# agrn, Agrin in Danio rerio

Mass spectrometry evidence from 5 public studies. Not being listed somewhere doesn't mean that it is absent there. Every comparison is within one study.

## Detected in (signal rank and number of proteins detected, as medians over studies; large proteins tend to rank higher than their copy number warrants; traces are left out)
- gastrointestinal tract  rank 420 of 1700 (1 study)
- larva  rank 1600 of 6000 (1 study)
- ventricle  rank 1600 of 5000 (1 study)
- atrium  rank 2000 of 5300 (1 study)
- embryo  rank 2900 of 7700 (1 study)
- larval trunk  rank 2500 of 5700 (1 study)